# SPBC106.12c – Uncharacterized RNA-binding protein C106.12c, Schizosaccharomyces pombe

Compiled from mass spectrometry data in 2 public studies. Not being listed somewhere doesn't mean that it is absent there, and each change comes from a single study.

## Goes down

phosphate-free medium for 12 h vs before starvation, in Schizosaccharomyces pombe whole-cell lysates: 1.3-fold
phosphate-free medium for 24 h vs before starvation, in Schizosaccharomyces pombe whole-cell lysates: 1.5-fold
phosphate starvation for 12 h vs phosphate-replete medium, in culture medium of Schizosaccharomyces pombe cells grown in defined synthetic medium for 12 h: 1.8-fold (n=3)